Vitis vinifera Bet_v_1 domain-containing protein (VIT_05s0077g01670)

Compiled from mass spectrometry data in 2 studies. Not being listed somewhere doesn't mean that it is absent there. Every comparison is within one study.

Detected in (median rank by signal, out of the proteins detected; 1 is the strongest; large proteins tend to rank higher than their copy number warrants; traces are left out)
berry mesocarp	no. 230 of 1400 (1 study)
berry skin	no. 680 of 1000 (1 study)

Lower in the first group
berry mesocarp of Niagara Rosada grapevine; veraison vs pre-veraison: 10× (n=3)
berry mesocarp of Niagara Rosada grapevine; post-veraison vs pre-veraison: 24× (n=3)
berry mesocarp of Niagara Rosada grapevine; post-veraison vs veraison: 2.3× (n=3)